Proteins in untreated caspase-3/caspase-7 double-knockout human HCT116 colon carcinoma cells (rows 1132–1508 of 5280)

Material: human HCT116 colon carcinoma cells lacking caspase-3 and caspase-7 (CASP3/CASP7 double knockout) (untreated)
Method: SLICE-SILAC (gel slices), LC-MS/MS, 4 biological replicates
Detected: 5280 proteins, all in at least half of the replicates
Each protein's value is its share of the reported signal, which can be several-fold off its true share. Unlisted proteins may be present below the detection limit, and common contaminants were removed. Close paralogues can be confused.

PSPC1 (Paraspeckle component 1): 110 ppm; SNX2 (Sorting nexin-2): 110 ppm; SSR1 (Translocon-associated protein subunit alpha): 110 ppm; SNW1 (SNW domain-containing protein 1): 110 ppm; SYNE1 (Nesprin-1): 110 ppm, seen in 3 of 4; SNRNP40 (U5 small nuclear ribonucleoprotein 40 kDa protein): 110 ppm; CD2AP (CD2-associated protein): 110 ppm; ZC3H15 (Zinc finger CCCH domain-containing protein 15): 110 ppm; TCOF1 (Treacle protein): 110 ppm.
PWP2 (Periodic tryptophan protein 2 homolog): 110 ppm; PSMB4 (Proteasome subunit beta type-4): 110 ppm; USP10 (Ubiquitin carboxyl-terminal hydrolase 10): 110 ppm; SEC13 (Protein SEC13 homolog): 110 ppm; NAXE (NAD(P)H-hydrate epimerase): 110 ppm; FKBP1A (Peptidyl-prolyl cis-trans isomerase FKBP1A): 110 ppm; PKP3 (Plakophilin-3): 110 ppm; UCHL5 (Ubiquitin carboxyl-terminal hydrolase isozyme L5): 110 ppm; RCN2 (Reticulocalbin-2): 110 ppm.
GPS1 (COP9 signalosome complex subunit 1): 100 ppm; MLEC (Malectin): 100 ppm; NOL11 (Nucleolar protein 11): 100 ppm; PFDN2 (Prefoldin subunit 2): 100 ppm; TOMM40 (Mitochondrial import receptor subunit TOM40 homolog): 100 ppm; NUP50 (Nuclear pore complex protein Nup50): 100 ppm; GTF2F1 (General transcription factor IIF subunit 1): 100 ppm; PFAS (Phosphoribosylformylglycinamidine synthase): 100 ppm; OXSR1 (Serine/threonine-protein kinase OSR1): 100 ppm.
TMED7 (Transmembrane emp24 domain-containing protein 7): 100 ppm; CSTB (Cystatin-B): 100 ppm; PRPS1 (Ribose-phosphate pyrophosphokinase 1): 100 ppm; SEC61A1 (Protein transport protein Sec61 subunit alpha isoform 1): 100 ppm; ATP6V1C1 (V-type proton ATPase subunit C 1): 100 ppm; TMOD3 (Tropomodulin-3): 100 ppm; PPP1R12A (Protein phosphatase 1 regulatory subunit 12A): 100 ppm; DNAJC9 (DnaJ homolog subfamily C member 9): 100 ppm; PLCB3 (1-phosphatidylinositol 4,5-bisphosphate phosphodiesterase beta-3): 100 ppm.
RFC2 (Replication factor C subunit 2): 100 ppm; HIBCH (3-hydroxyisobutyryl-CoA hydrolase, mitochondrial): 100 ppm; PITPNB (Phosphatidylinositol transfer protein beta isoform): 100 ppm; ABCF1 (ATP-binding cassette sub-family F member 1): 100 ppm; XPO5 (Exportin-5): 100 ppm; DCAF1 (DDB1- and CUL4-associated factor 1): 100 ppm; ADK (Adenosine kinase): 100 ppm; TPP2 (Tripeptidyl-peptidase 2): 100 ppm; MTCH2 (Mitochondrial carrier homolog 2): 100 ppm.
NPC2 (NPC intracellular cholesterol transporter 2): 100 ppm; RFC3 (Replication factor C subunit 3): 100 ppm; GFUS (GDP-L-fucose synthase): 100 ppm; AK1 (Adenylate kinase isoenzyme 1): 100 ppm; KRR1 (KRR1 small subunit processome component homolog): 100 ppm; UFD1 (Ubiquitin recognition factor in ER-associated degradation protein 1): 100 ppm; FKBP3 (Peptidyl-prolyl cis-trans isomerase FKBP3): 100 ppm, seen in 3 of 4; PRPF31 (U4/U6 small nuclear ribonucleoprotein Prp31): 100 ppm; TCEA1 (Transcription elongation factor A protein 1): 99 ppm.
MOV10 (Helicase MOV-10): 99 ppm; MTA1 (Metastasis-associated protein MTA1): 99 ppm; CPSF1 (Cleavage and polyadenylation specificity factor subunit 1): 99 ppm; MRPL37 (Large ribosomal subunit protein mL37): 98 ppm; SLC25A1 (Tricarboxylate transport protein, mitochondrial): 98 ppm; CTSD (Cathepsin D): 98 ppm; NUCB1 (Nucleobindin-1): 98 ppm; SON (Protein SON): 98 ppm; DNPEP (Aspartyl aminopeptidase): 98 ppm.
WDR77 (Methylosome protein WDR77): 98 ppm; MTA2 (Metastasis-associated protein MTA2): 98 ppm; PCMT1 (Protein-L-isoaspartate(D-aspartate) O-methyltransferase): 97 ppm; DDX23 (Probable ATP-dependent RNA helicase DDX23): 97 ppm; H1-0 (Histone H1.0): 97 ppm; ERLIN1 (Erlin-1): 97 ppm; PGM3 (Phosphoacetylglucosamine mutase): 97 ppm; SGTA (Small glutamine-rich tetratricopeptide repeat-containing protein alpha): 97 ppm; NOC3L (Nucleolar complex protein 3 homolog): 96 ppm.
PPP2CA (Serine/threonine-protein phosphatase 2A catalytic subunit alpha isoform): 96 ppm, seen in 3 of 4; ATP5F1D (ATP synthase F(1) complex subunit delta, mitochondrial): 96 ppm; UBE2K (Ubiquitin-conjugating enzyme E2 K): 96 ppm; FAR1 (Fatty acyl-CoA reductase 1): 96 ppm; MYDGF (Myeloid-derived growth factor): 96 ppm; CAB39 (Calcium-binding protein 39): 95 ppm; ESYT2 (Extended synaptotagmin-2): 95 ppm; SAMM50 (Sorting and assembly machinery component 50 homolog): 95 ppm; LMAN1 (Protein ERGIC-53): 95 ppm.
STK39 (STE20/SPS1-related proline-alanine-rich protein kinase): 95 ppm; PUM3 (Pumilio homolog 3): 95 ppm; SRM (Spermidine synthase): 95 ppm; POLR2A (DNA-directed RNA polymerase II subunit RPB1): 94 ppm; SETX (Probable helicase senataxin): 94 ppm; IPO4 (Importin-4): 94 ppm; GDA (Guanine deaminase): 94 ppm; NCKAP1 (Nck-associated protein 1): 94 ppm; RRP1B (Ribosomal RNA processing protein 1 homolog B): 94 ppm.
CCDC124 (Coiled-coil domain-containing protein 124): 94 ppm; MCMBP (Mini-chromosome maintenance complex-binding protein): 93 ppm; ATP5MG (ATP synthase F(0) complex subunit g, mitochondrial): 93 ppm; RPA2 (Replication protein A 32 kDa subunit): 93 ppm; UGP2 (UTP--glucose-1-phosphate uridylyltransferase): 93 ppm; RBP1 (Retinol-binding protein 1): 93 ppm; LARP1 (La-related protein 1): 93 ppm; TPM2 (Tropomyosin beta chain): 93 ppm; ZNF207 (BUB3-interacting and GLEBS motif-containing protein ZNF207): 93 ppm.
TOR1AIP1 (Torsin-1A-interacting protein 1): 93 ppm; PTPN1 (Tyrosine-protein phosphatase non-receptor type 1): 93 ppm; IMPA1 (Inositol monophosphatase 1): 93 ppm; ATL3 (Atlastin-3): 93 ppm; DDX54 (ATP-dependent RNA helicase DDX54): 93 ppm; VPS29 (Vacuolar protein sorting-associated protein 29): 93 ppm; PABPN1 (Polyadenylate-binding protein 2): 93 ppm; BLVRB (Flavin reductase (NADPH)): 92 ppm; LRRFIP1 (Leucine-rich repeat flightless-interacting protein 1): 92 ppm.
HDAC1 (Histone deacetylase 1): 92 ppm; EIF1AX/EIF1AY (Eukaryotic translation initiation factor 1A, X-chromosomal): 92 ppm; DHCR24 (Delta(24)-sterol reductase): 92 ppm; NHLRC2 (NHL repeat-containing protein 2): 92 ppm; CHERP (Calcium homeostasis endoplasmic reticulum protein): 91 ppm; TOMM34 (Mitochondrial import receptor subunit TOM34): 91 ppm; MOB1A/MOB1B (MOB kinase activator 1A): 91 ppm, seen in 3 of 4; CDV3 (Protein CDV3 homolog): 91 ppm; UFL1 (E3 UFM1-protein ligase 1): 91 ppm.
SRPRA (Signal recognition particle receptor subunit alpha): 91 ppm; DBI (Acyl-CoA-binding protein): 91 ppm; OPA1 (Dynamin-like GTPase OPA1, mitochondrial): 90 ppm; SLC25A11 (Mitochondrial 2-oxoglutarate/malate carrier protein): 90 ppm; WDR43 (WD repeat-containing protein 43): 90 ppm; MSH6 (DNA mismatch repair protein Msh6): 90 ppm; PUS7 (Pseudouridylate synthase 7 homolog): 90 ppm; GFM1 (Elongation factor G, mitochondrial): 89 ppm; ELAC2 (Zinc phosphodiesterase ELAC protein 2): 89 ppm.
NSDHL (Sterol-4-alpha-carboxylate 3-dehydrogenase, decarboxylating): 89 ppm; HEXIM1 (Protein HEXIM1): 89 ppm; ZFR (Zinc finger RNA-binding protein): 89 ppm; RPAP3 (RNA polymerase II-associated protein 3): 89 ppm; ARHGAP18 (Rho GTPase-activating protein 18): 89 ppm; CIAPIN1 (Anamorsin): 89 ppm; MSH2 (DNA mismatch repair protein Msh2): 89 ppm; CPSF3 (Cleavage and polyadenylation specificity factor subunit 3): 88 ppm; RAB21 (Ras-related protein Rab-21): 88 ppm.
SAE1 (SUMO-activating enzyme subunit 1): 88 ppm; PFN2 (Profilin): 88 ppm; LGALS3BP (Galectin-3-binding protein): 88 ppm; CLINT1 (Clathrin interactor 1): 88 ppm; LMAN2 (Vesicular integral-membrane protein VIP36): 88 ppm; NMT1 (Glycylpeptide N-tetradecanoyltransferase 1): 88 ppm; RABGGTA (Geranylgeranyl transferase type-2 subunit alpha): 87 ppm; RDX (Radixin): 87 ppm; PSMD14 (26S proteasome non-ATPase regulatory subunit 14): 87 ppm.
SMARCA4 (SWI/SNF-related matrix-associated actin-dependent regulator of chromatin subfamily A member 4): 87 ppm; PCYOX1 (Prenylcysteine oxidase 1): 87 ppm; NPM3 (Nucleoplasmin-3): 87 ppm; MRPL43 (Large ribosomal subunit protein mL43): 87 ppm; CBX5 (Chromobox protein homolog 5): 87 ppm; CIRBP (Cold-inducible RNA-binding protein): 87 ppm; AIMP2 (Aminoacyl tRNA synthase complex-interacting multifunctional protein 2): 87 ppm; RRS1 (Ribosome biogenesis regulatory protein homolog): 87 ppm; CA2 (Carbonic anhydrase 2): 87 ppm, seen in 3 of 4.
CLPX (ATP-dependent clpX-like chaperone, mitochondrial): 87 ppm; COPS5 (COP9 signalosome complex subunit 5): 87 ppm; CTBP2 (C-terminal-binding protein 2): 87 ppm; ARFIP1 (Arfaptin-1): 86 ppm; NAPRT (Nicotinate phosphoribosyltransferase): 86 ppm; SCRIB (Protein scribble homolog): 86 ppm; ACOX1 (Peroxisomal acyl-coenzyme A oxidase 1): 86 ppm; TBRG4 (FAST kinase domain-containing protein 4): 86 ppm; XPO7 (Exportin-7): 86 ppm.
NANS (N-acetylneuraminate-9-phosphate synthase): 86 ppm; SCP2 (Sterol carrier protein 2): 86 ppm; TNPO3 (Transportin-3): 85 ppm; ADRM1 (Proteasomal ubiquitin receptor ADRM1): 85 ppm; AP1B1 (AP-1 complex subunit beta-1): 85 ppm; GAPVD1 (GTPase-activating protein and VPS9 domain-containing protein 1): 85 ppm; FDFT1 (Squalene synthase): 85 ppm; ASS1 (Argininosuccinate synthase): 85 ppm; UBA2 (SUMO-activating enzyme subunit 2): 85 ppm.
CD44 (CD44 antigen): 85 ppm; MESD (LRP chaperone MESD): 84 ppm; COPS6 (COP9 signalosome complex subunit 6): 84 ppm; PRPF4 (U4/U6 small nuclear ribonucleoprotein Prp4): 84 ppm; COPS2 (COP9 signalosome complex subunit 2): 84 ppm; MOGS (Mannosyl-oligosaccharide glucosidase): 84 ppm; CDC73 (Parafibromin): 84 ppm; PAPOLA (Poly(A) polymerase alpha): 84 ppm; SRSF5 (Serine/arginine-rich splicing factor 5): 84 ppm.
AKR7A2 (Aflatoxin B1 aldehyde reductase member 2): 84 ppm; TXNDC12 (Thioredoxin domain-containing protein 12): 84 ppm; BYSL (Bystin): 84 ppm; PCK2 (Phosphoenolpyruvate carboxykinase [GTP], mitochondrial): 83 ppm; GBF1 (Golgi-specific brefeldin A-resistance guanine nucleotide exchange factor 1): 83 ppm; SIN3A (Paired amphipathic helix protein Sin3a): 83 ppm; NADK2 (NAD kinase 2, mitochondrial): 83 ppm; IDH3B (Isocitrate dehydrogenase [NAD] subunit beta, mitochondrial): 83 ppm; NLRP2 (NACHT, LRR and PYD domains-containing protein 2): 83 ppm.
ITGA3 (Integrin alpha-3): 83 ppm; CSNK1A1/CSNK1A1L (Casein kinase I isoform alpha): 83 ppm; NDUFS2 (NADH dehydrogenase [ubiquinone] iron-sulfur protein 2, mitochondrial): 83 ppm; MARCKS (Myristoylated alanine-rich C-kinase substrate): 83 ppm; CARM1 (Histone-arginine methyltransferase CARM1): 83 ppm; VPS4B (Vacuolar protein sorting-associated protein 4B): 83 ppm; P4HA1 (Prolyl 4-hydroxylase subunit alpha-1): 82 ppm; SMARCE1 (SWI/SNF-related matrix-associated actin-dependent regulator of chromatin subfamily E member 1): 82 ppm; RAB8A (Ras-related protein Rab-8A): 82 ppm.
EIF2A (Eukaryotic translation initiation factor 2A): 82 ppm; FAT1 (Protocadherin Fat 1): 82 ppm; SEC23A (Protein transport protein Sec23A): 82 ppm; DNAAF5 (Dynein axonemal assembly factor 5): 82 ppm; GMFB (Glia maturation factor beta): 82 ppm; TSFM (Elongation factor Ts, mitochondrial): 81 ppm; GNPDA1 (Glucosamine-6-phosphate deaminase 1): 81 ppm; CYP51A1 (Lanosterol 14-alpha demethylase): 81 ppm; COX6C (Cytochrome c oxidase subunit 6C): 81 ppm, seen in 3 of 4.
PMPCA (Mitochondrial-processing peptidase subunit alpha): 81 ppm; GNAI3 (Guanine nucleotide-binding protein G(i) subunit alpha-3): 81 ppm; ETHE1 (Persulfide dioxygenase ETHE1, mitochondrial): 81 ppm; DAD1 (Dolichyl-diphosphooligosaccharide--protein glycosyltransferase subunit DAD1): 81 ppm; RPS6KA1 (Ribosomal protein S6 kinase alpha-1): 81 ppm; MYG1 (MYG1 exonuclease): 81 ppm; CMPK1 (UMP-CMP kinase): 80 ppm; UBE2Z (Ubiquitin-conjugating enzyme E2 Z): 80 ppm; STK24 (Serine/threonine-protein kinase 24): 80 ppm.
MMS19 (MMS19 nucleotide excision repair protein homolog): 80 ppm; HLA-C (HLA class I histocompatibility antigen, C alpha chain): 80 ppm; SCRN1 (Secernin-1): 80 ppm; BPNT1 (3'(2'),5'-bisphosphate nucleotidase 1): 80 ppm; PNPT1 (Polyribonucleotide nucleotidyltransferase 1, mitochondrial): 80 ppm; MPP7 (MAGUK p55 subfamily member 7): 80 ppm; RBM26 (RNA-binding protein 26): 80 ppm; TKFC (Triokinase/FMN cyclase): 80 ppm; PLRG1 (Pleiotropic regulator 1): 80 ppm.
EIF1 (Eukaryotic translation initiation factor 1): 80 ppm; POLR1C (DNA-directed RNA polymerases I and III subunit RPAC1): 80 ppm; PDCD10 (Programmed cell death protein 10): 80 ppm; PDXDC1 (Pyridoxal-dependent decarboxylase domain-containing protein 1): 79 ppm; TIAL1 (Nucleolysin TIAR): 79 ppm; UTP14A (U3 small nucleolar RNA-associated protein 14 homolog A): 79 ppm; RPRD1B (Regulation of nuclear pre-mRNA domain-containing protein 1B): 79 ppm; AHCTF1 (Protein ELYS): 79 ppm; PTGES2 (Prostaglandin E synthase 2): 79 ppm.
SNX6 (Sorting nexin-6): 79 ppm; SERPINB9 (Serpin B9): 79 ppm; BANF1 (Barrier-to-autointegration factor): 78 ppm; PRRC2C (Protein PRRC2C): 78 ppm; ALDH3A2 (Aldehyde dehydrogenase family 3 member A2): 78 ppm; COPE (Coatomer subunit epsilon): 78 ppm; PDCL3 (Phosducin-like protein 3): 78 ppm; UQCRB (Cytochrome b-c1 complex subunit 7): 78 ppm; PCBD1 (Pterin-4-alpha-carbinolamine dehydratase): 78 ppm.
METAP1 (Methionine aminopeptidase 1): 78 ppm; HSPA4L (Heat shock 70 kDa protein 4L): 78 ppm; CEBPZ (CCAAT/enhancer-binding protein zeta): 78 ppm; IK (Protein Red): 78 ppm; ADNP (Activity-dependent neuroprotector homeobox protein): 77 ppm; PCNP (PEST proteolytic signal-containing nuclear protein): 77 ppm; NOB1 (RNA-binding protein NOB1): 77 ppm; CISD2 (CDGSH iron-sulfur domain-containing protein 2): 77 ppm; HCFC1 (Host cell factor 1): 77 ppm.
TRIP10 (Cdc42-interacting protein 4): 77 ppm; SRRM1 (Serine/arginine repetitive matrix protein 1): 77 ppm; CSNK2B (Casein kinase II subunit beta): 76 ppm; HSPA13 (Heat shock 70 kDa protein 13): 76 ppm; THUMPD1 (THUMP domain-containing protein 1): 76 ppm; NMD3 (60S ribosomal export protein NMD3): 76 ppm; PPA2 (Inorganic pyrophosphatase 2, mitochondrial): 76 ppm; ISOC1 (Isochorismatase domain-containing protein 1): 76 ppm; PTK2 (Focal adhesion kinase 1): 76 ppm.
SRI (Sorcin): 75 ppm; IL18 (Interleukin-18): 75 ppm; SAP18 (Histone deacetylase complex subunit SAP18): 75 ppm; NXF1 (Nuclear RNA export factor 1): 75 ppm; ABCD3 (ATP-binding cassette sub-family D member 3): 75 ppm; BAG3 (BAG family molecular chaperone regulator 3): 75 ppm; AATF (Protein AATF): 75 ppm; UBTF (Nucleolar transcription factor 1): 75 ppm; NDUFA10 (NADH dehydrogenase [ubiquinone] 1 alpha subcomplex subunit 10, mitochondrial): 75 ppm.
RPS6KA3 (Ribosomal protein S6 kinase alpha-3): 75 ppm; AK3 (GTP:AMP phosphotransferase AK3, mitochondrial): 74 ppm; SACM1L (Phosphatidylinositol-3-phosphatase SAC1): 74 ppm; ABCF2 (ATP-binding cassette sub-family F member 2): 74 ppm; CSTF3 (Cleavage stimulation factor subunit 3): 74 ppm; FTH1 (Ferritin heavy chain): 74 ppm; IST1 (IST1 homolog): 73 ppm; MGST1 (Microsomal glutathione S-transferase 1): 73 ppm; DDX27 (Probable ATP-dependent RNA helicase DDX27): 73 ppm.
NUP37 (Nucleoporin Nup37): 73 ppm; SART1 (U4/U6.U5 tri-snRNP-associated protein 1): 73 ppm; PARVA (Alpha-parvin): 73 ppm; PGLS (6-phosphogluconolactonase): 73 ppm; ZYX (Zyxin): 73 ppm; GPX1 (Glutathione peroxidase 1): 73 ppm; MAD2L1 (Mitotic spindle assembly checkpoint protein MAD2A): 73 ppm; VRK1 (Serine/threonine-protein kinase VRK1): 72 ppm; TK1 (Thymidine kinase, cytosolic): 72 ppm.
AIP (AH receptor-interacting protein): 72 ppm; FKBP2 (Peptidyl-prolyl cis-trans isomerase FKBP2): 72 ppm; NOC4L (Nucleolar complex protein 4 homolog): 72 ppm; IRF6 (Interferon regulatory factor 6): 72 ppm, seen in 2 of 4; TMEM43 (Transmembrane protein 43): 72 ppm; RBM17 (Splicing factor 45): 72 ppm; THOC2 (THO complex subunit 2): 72 ppm; FANCI (Fanconi anemia group I protein): 72 ppm; ELP3 (Elongator complex protein 3): 72 ppm.
GAR1 (H/ACA ribonucleoprotein complex subunit 1): 72 ppm; POLDIP3 (Polymerase delta-interacting protein 3): 72 ppm; BAIAP2 (BAR/IMD domain-containing adapter protein 2): 72 ppm; KIFBP (KIF-binding protein): 71 ppm; HEXB (Beta-hexosaminidase subunit beta): 71 ppm; MTOR (Serine/threonine-protein kinase mTOR): 71 ppm; RNF20 (E3 ubiquitin-protein ligase BRE1A): 71 ppm; SLTM (SAFB-like transcription modulator): 71 ppm; SNRPB2 (U2 small nuclear ribonucleoprotein B''): 71 ppm.
TUBB4A (Tubulin beta-4A chain): 71 ppm; PPFIBP1 (Liprin-beta-1): 70 ppm; NUCKS1 (Nuclear ubiquitous casein and cyclin-dependent kinase substrate 1): 70 ppm; LAD1 (Ladinin-1): 70 ppm; UTP15 (U3 small nucleolar RNA-associated protein 15 homolog): 70 ppm; TMEM214 (Transmembrane protein 214): 70 ppm; TBL2 (Transducin beta-like protein 2): 70 ppm; TIMM50 (Mitochondrial import inner membrane translocase subunit TIM50): 70 ppm; HNRNPLL (Heterogeneous nuclear ribonucleoprotein L-like): 70 ppm.
AP3S1 (AP-3 complex subunit sigma-1): 70 ppm; TSR1 (Pre-rRNA-processing protein TSR1 homolog): 70 ppm; NIT2 (Omega-amidase NIT2): 70 ppm; SPARC (SPARC): 70 ppm; SNX9 (Sorting nexin-9): 69 ppm; PLS1 (Plastin-1): 69 ppm; PMPCB (Mitochondrial-processing peptidase subunit beta): 69 ppm; TCF25 (Ribosome quality control complex subunit TCF25): 69 ppm; UBA3 (NEDD8-activating enzyme E1 catalytic subunit): 69 ppm.
PRPSAP1 (Phosphoribosyl pyrophosphate synthase-associated protein 1): 69 ppm; SUMO1 (Small ubiquitin-related modifier 1): 69 ppm; HSPA1L (Heat shock 70 kDa protein 1-like): 69 ppm; MRPS23 (Small ribosomal subunit protein mS23): 69 ppm; LIMA1 (LIM domain and actin-binding protein 1): 69 ppm; COX6B1 (Cytochrome c oxidase subunit 6B1): 69 ppm; RPRD1A (Regulation of nuclear pre-mRNA domain-containing protein 1A): 69 ppm; UBE2V1 (Ubiquitin-conjugating enzyme E2 variant 1): 69 ppm; FASTKD2 (FAST kinase domain-containing protein 2, mitochondrial): 68 ppm.
SEC24C (Protein transport protein Sec24C): 68 ppm; MRPL1 (Large ribosomal subunit protein uL1m): 68 ppm; SYNGR2 (Synaptogyrin-2): 68 ppm; PPP2CB (Serine/threonine-protein phosphatase 2A catalytic subunit beta isoform): 68 ppm; COMT (Catechol O-methyltransferase): 68 ppm; ZNF142 (Zinc finger protein 142): 68 ppm, seen in 3 of 4; TBL1XR1 (F-box-like/WD repeat-containing protein TBL1XR1): 68 ppm; GCLM (Glutamate--cysteine ligase regulatory subunit): 68 ppm; HGS (Hepatocyte growth factor-regulated tyrosine kinase substrate): 68 ppm.
LIN7C/LIN7A (Protein lin-7 homolog C): 68 ppm; TIGAR (Fructose-2,6-bisphosphatase TIGAR): 68 ppm, seen in 3 of 4; PDCD5 (Programmed cell death protein 5): 68 ppm; SNX1 (Sorting nexin-1): 68 ppm; GNE (Bifunctional UDP-N-acetylglucosamine 2-epimerase/N-acetylmannosamine kinase): 68 ppm; POP1 (Ribonucleases P/MRP protein subunit POP1): 67 ppm; NIPSNAP1 (Protein NipSnap homolog 1): 67 ppm; S100A10 (Protein S100-A10): 67 ppm; PGRMC1 (Membrane-associated progesterone receptor component 1): 67 ppm.
HEBP1 (Heme-binding protein 1): 67 ppm; ARHGAP1 (Rho GTPase-activating protein 1): 67 ppm; MTPN (Myotrophin): 67 ppm; DNTTIP2 (Deoxynucleotidyltransferase terminal-interacting protein 2): 67 ppm; SUCLG1 (Succinate--CoA ligase [ADP/GDP-forming] subunit alpha, mitochondrial): 67 ppm; PPP1R9B (Neurabin-2): 67 ppm; PGP (Glycerol-3-phosphate phosphatase): 67 ppm; VAPB (Vesicle-associated membrane protein-associated protein B/C): 67 ppm; GALK1 (Galactokinase): 67 ppm.
BRAT1 (Integrator complex assembly factor BRAT1): 67 ppm; GET3 (ATPase GET3): 67 ppm; SRC (Proto-oncogene tyrosine-protein kinase Src): 67 ppm; APOBEC3C (DNA dC->dU-editing enzyme APOBEC-3C): 66 ppm; NUP188 (Nucleoporin NUP188): 66 ppm; BLMH (Bleomycin hydrolase): 66 ppm; WDR82 (WD repeat-containing protein 82): 66 ppm; SNCG (Gamma-synuclein): 66 ppm; COPS3 (COP9 signalosome complex subunit 3): 66 ppm.
MRPL11 (Large ribosomal subunit protein uL11m): 66 ppm; DBNL (Drebrin-like protein): 66 ppm; RCL1 (RNA 3'-terminal phosphate cyclase-like protein): 66 ppm; MAP2K1 (Dual specificity mitogen-activated protein kinase kinase 1): 66 ppm; TMED2 (Transmembrane emp24 domain-containing protein 2): 66 ppm; NEMF (Ribosome quality control complex subunit NEMF): 66 ppm; NGDN (Neuroguidin): 66 ppm; DCPS (m7GpppX diphosphatase): 66 ppm.